# threonine--tRNA ligase (LOC100802879), Glycine max

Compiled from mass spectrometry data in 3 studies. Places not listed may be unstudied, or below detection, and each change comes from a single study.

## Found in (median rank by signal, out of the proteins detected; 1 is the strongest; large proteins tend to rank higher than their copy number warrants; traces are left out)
• seed [rank 1600 of 3500 (1 study)]
• radicle [rank 1800 of 3100 (1 study)]
• leaf [rank 3300 of 7200 (1 study)]